**BMP3 – Bone morphogenetic protein 3, Homo sapiens**

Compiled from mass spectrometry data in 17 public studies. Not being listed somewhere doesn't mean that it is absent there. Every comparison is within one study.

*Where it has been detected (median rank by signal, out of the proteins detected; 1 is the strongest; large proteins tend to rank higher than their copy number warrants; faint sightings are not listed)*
- NP/inner annulus fibrosus; no. 370 of 990 (1 study)
- nucleus pulposus; no. 460 of 830 (1 study)
- inner annulus fibrosus; no. 520 of 970 (1 study)
- outer annulus fibrosus; no. 880 of 1500 (1 study)
- tear fluid; no. 1400 of 2400 (2 studies, 1200 to 1700)
- iPSC-derived cortical neurons; no. 2700 of 4600 (1 study)
- OCI-Ly1 cells; no. 3900 of 7900 (1 study)
- cerebral organoids; no. 3700 of 6100 (1 study)
- anterior lens capsule; no. 3700 of 5500 (1 study)
- NCI-H660 cells; no. 5300 of 9500 (1 study)

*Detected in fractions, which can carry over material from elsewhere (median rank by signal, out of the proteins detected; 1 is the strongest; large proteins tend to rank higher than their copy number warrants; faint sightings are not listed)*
- T24 cells, extracellular matrix; no. 27 of 880 (1 study)
- HaCaT cells, culture medium; no. 360 of 1300 (1 study)

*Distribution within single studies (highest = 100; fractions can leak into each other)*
- MN-60 cells 100, Kasumi-2 cells 12, COG-LL-355h cells 10, COG-LL-402h cells 9, down to ALL-SIL cells 6

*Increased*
- term vs second trimester gestation [extracellular vesicles isolated from human amniotic fluid]: 2.6x (n=6)
- IFN-γ (48 h) vs no IFN-γ, both with PTP4A1 siRNA [human NCI-H1944 lung adenocarcinoma cells]: 1.6x (n=3)
- EZH2 inhibitor vs DMSO [human OCI-Ly8 diffuse large B cell lymphoma cells]: 1.6x (n=4)
- DOT1L inhibitor plus EZH2 inhibitor vs DMSO [human OCI-Ly8 diffuse large B cell lymphoma cells]: 2.3x (n=4)

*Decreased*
- nsp15 H235A EndoU mutant vs wild-type SARS-CoV-2 (72 h) [human stem cell-derived lung alveolar type II epithelial cells]: 2x (n=3)
- hypoxia (1% O2, 1 week) vs normoxia (21% O2) [human HEK293 wild-type cells]: quantified only in Normoxia (n=3)
- large cell neuroendocrine carcinoma vs adenocarcinoma [early-stage non-small cell lung cancer tumours]: 1.8x (n=10)